# Ixodes ricinus V5ICT3, Alpha-amylase

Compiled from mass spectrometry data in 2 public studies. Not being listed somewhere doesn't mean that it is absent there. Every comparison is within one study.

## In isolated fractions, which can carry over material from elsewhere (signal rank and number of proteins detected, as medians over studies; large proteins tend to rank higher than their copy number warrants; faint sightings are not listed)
- hemolymph plasma, blood plasma: #84 of 310 (1 study)

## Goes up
- 3 days of feeding vs unfed [midgut of adult female Ixodes ricinus ticks]: quantified only in 3 days fed (n=3)
- 5 days of feeding vs unfed [midgut of adult female Ixodes ricinus ticks]: quantified only in 5 days fed (n=3)